Title: Metabolites in kidney of sedentary adult female F344 rats (reversed-phase LC-MS, negative mode)

Kidneys were taken from adult female Fischer 344 rats that served as sedentary controls in an endurance training study. For eight weeks they were placed on a stationary treadmill on the same schedule as the exercised rats. The frozen tissue was powdered and extracted, and small acidic molecules were profiled by reversed-phase liquid chromatography with negative-mode mass spectrometry.

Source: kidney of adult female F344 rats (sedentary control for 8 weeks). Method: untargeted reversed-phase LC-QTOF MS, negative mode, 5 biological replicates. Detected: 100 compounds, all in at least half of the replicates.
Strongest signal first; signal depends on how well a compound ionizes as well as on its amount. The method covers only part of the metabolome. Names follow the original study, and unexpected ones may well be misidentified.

Molecule	Detected in
AMP	5/5
Taurocholic acid	5/5
FA 20:4	5/5
Glycohyocholic acid	5/5
Glycocholic acid	5/5
DHA	5/5
FA 18:1	5/5
FA 18:2	5/5
EPA	5/5
FA 16:0	5/5
Taurine	5/5
FA 22:5	5/5
FA 16:1	5/5
FA 18:0	5/5
FA 22:4	5/5
FA 18:3	5/5
omega-Muricholic acid	5/5
Cholic acid	5/5
Uric acid	5/5
Hippuric acid	5/5
FA 20:3	5/5
Citric acid	5/5
FA 20:1	5/5
Tryptophan	5/5
Taurohyocholic acid	5/5
FA 20:2	5/5
Uridine	5/5
FA 14:0	5/5
Phenylalanine	5/5
Lactic acid	5/5
Xanthosine	5/5
Taurochenodeoxycholic acid	5/5
Taurohyodeoxycholic acid	5/5
Taurodeoxycholic acid	5/5
Tauroursodeoxycholic acid	5/5
alpha-Muricholic acid	5/5
gamma-Glutamylleucine	5/5
beta-Muricholic acid	5/5
FA 17:0	5/5
Tauromuricholic acid	5/5
Tauro-alpha-muricholic acid or Tauro-beta-muricholic acid	5/5
Sphingosine 1-phosphate	5/5
FA 16:0;O	5/5
Maleic acid	5/5
Glycochenodeoxycholic acid	5/5
Malic acid	5/5
2-Hydroxybutyric acid	5/5
FA 22:3	5/5
FA 19:1	5/5
3-Hydroxybutyric acid	5/5
FA 14:0;O	5/5
Tauro-alpha-muricholic acid	5/5
FA 14:1	5/5
FA 17:1;O2	5/5
Deoxycholic acid	5/5
FA 18:4	5/5
Glycodeoxycholic acid	5/5
Succinic acid	5/5
Glutamic acid	5/5
Aspartic acid	5/5
FA 20:0	5/5
FA 14:2	5/5
Histidine	5/5
FA 12:0	5/5
Ursodeoxycholic acid	5/5
Hyodeoxycholic acid	5/5
FA 24:1	5/5
Glutamine	5/5
LPA 16:0	3/5
N-Methylaspartic acid	5/5
gamma-Glutamylisoleucine	5/5
FA 11:1;O2	5/5
FA 12:0;O	5/5
Glutaric acid	5/5
Chenodeoxycholic acid	5/5
Hydroxyphenyllactic acid	5/5
FA 24:0	5/5
LPA 18:1	4/5
Glycoursodeoxycholic acid	5/5
cis-Aconitic acid	5/5
Glycohyodeoxycholic acid	5/5
Phenylacetic acid	5/5
Phenylacetylglutamine	5/5
Serine	5/5
Tyrosine	5/5
Indoleacrylic acid	5/5
N-Acetylleucine	5/5
Kynurenic acid	5/5
FA 22:0	5/5
Salicyluric acid	5/5
Phenyllactic acid	5/5
Androsterone sulfate	5/5
FA 12:1	5/5
1,3-Dimethyluric acid	5/5
3-Methylxanthine	5/5
FA 8:0;O	5/5
3-Methyl-2-oxopentanoic acid	5/5
Threonine	5/5
4-Methyl-2-oxopentanoic acid	5/5
Indolelactic acid	5/5

Free fatty acids, mostly polyunsaturated ones such as arachidonic acid, DHA and EPA, sit near the top alongside AMP and taurine. Conjugated bile acids, including taurocholic and glycocholic acid, are prominent and most likely reach the kidney from the circulation.